RPS10, S10_plectin domain-containing protein, Canis lupus

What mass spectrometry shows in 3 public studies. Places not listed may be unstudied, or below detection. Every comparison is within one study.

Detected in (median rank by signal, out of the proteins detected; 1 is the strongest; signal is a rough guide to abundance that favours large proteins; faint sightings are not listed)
  endothelial colony-forming cells; #360 of 7200 (1 study)

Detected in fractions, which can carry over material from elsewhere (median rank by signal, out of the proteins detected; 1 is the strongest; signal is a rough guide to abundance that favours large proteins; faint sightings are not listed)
  jejunum, mucus; #680 of 3500 (1 study)
  duodenum, mucus; #680 of 3300 (1 study)
  ileum, mucus; #830 of 3100 (1 study)
  distal colon, mucus; #910 of 3600 (1 study)

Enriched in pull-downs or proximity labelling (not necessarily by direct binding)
  Pals1-APEX2-EGFP (0 min) vs NES-APEX2 control, in streptavidin pull-downs of APEX2 proximity-labelled proteins from MDCK-II cells: 2.5x (n=4)